## SAOUHSC_02370 – N-acetyltransferase domain-containing protein in Staphylococcus aureus

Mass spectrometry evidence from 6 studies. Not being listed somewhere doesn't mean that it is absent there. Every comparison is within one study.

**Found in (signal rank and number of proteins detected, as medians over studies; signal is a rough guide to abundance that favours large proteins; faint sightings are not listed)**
• cultured cells	#750 of 1500 (5 studies, 580 to 930)

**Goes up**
• sorafenib-resistant isolate (1st) vs wild type — Staphylococcus aureus NCTC 8325 cells grown in B medium — 1.7× (n=4)
• monensin-resistant mutant 1 vs susceptible parent strain — Staphylococcus aureus USA300 JE2 strains grown in Mueller-Hinton broth — 1.6× (n=2)
• monensin-resistant mutant 3 vs susceptible parent strain — Staphylococcus aureus USA300 JE2 strains grown in Mueller-Hinton broth — 1.4× (n=2)